**Negative-mode lipids of CD11b+ bone marrow myeloid cells from 3-week-old female mice born to regular-diet mothers**

FVB/NJ dams were fed regular chow or a high-fat diet to model maternal obesity, and their offspring were weaned onto regular chow. At three weeks of age, CD11b+ myeloid cells were enriched with magnetic beads from flushed femoral marrow of female offspring of regular-diet mothers. Lipids were measured by LC-MS/MS in negative ion mode, which mainly captures phosphatidylethanolamines, phosphatidylserines, phosphatidylglycerols and cardiolipins.

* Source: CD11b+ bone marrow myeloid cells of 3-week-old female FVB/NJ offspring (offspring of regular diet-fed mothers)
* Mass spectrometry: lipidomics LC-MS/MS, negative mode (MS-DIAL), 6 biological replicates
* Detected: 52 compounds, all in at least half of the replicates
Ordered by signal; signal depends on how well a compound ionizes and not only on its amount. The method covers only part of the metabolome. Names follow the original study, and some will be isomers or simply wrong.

* PE 18:0_20:4
* PE O-18:1_20:4
* PS 18:0_18:2
* PE O-18:1_18:2
* PE 18:0_18:2
* PE 16:0_18:2
* PE O-16:1_20:4
* PE 18:1_20:4
* PE O-16:0_20:4
* PE 18:0_18:1
* PE O-18:1_20:3
* PE O-16:1_18:2
* PE O-18:1_18:1
* PE O-18:2_16:0
* PE O-18:2_20:4
* PE O-16:0_18:1
* PE O-18:0_18:1
* Cer 18:1;O2/24:1
* PS 38:3
* PE 18:1_18:2
* CL 18:0_18:0_22:3_22:6
* PE O-18:0_18:2
* PE 16:0_18:1
* PE O-16:0_18:2
* PE 16:0_20:4
* PS 40:6
* PE O-18:0_16:0
* PE 18:0_22:6
* PS 34:1
* PE 18:0_22:4
* PE 18:0_20:3
* PG 16:0_18:1
* PS 40:5
* PS 18:0_18:1
* PE O-16:1_22:6
* PE O-20:1_18:2
* PE 18:0_22:5
* PS 36:3
* PE O-20:0_18:2
* PE O-18:3_18:2
* PE O-22:2_20:4
* PE O-20:0_18:1
* PE 18:1_20:1
* PE 16:0_22:6
* PE O-18:0_20:3
* PE O-18:1_20:1
* PE O-18:1_16:0
* PE 18:2_20:4
* PG 18:1_18:1
* PE 18:2_18:2
* PS 32:0
* PS 38:5

Arachidonate (20:4)-containing ethanolamine lipids dominate, including many ether-linked PE O- species, which are largely plasmalogens. This pattern fits myeloid cells, which store arachidonic acid in membrane phospholipids and release it to make eicosanoids. Phosphatidylserine 18:0_18:2 is also prominent.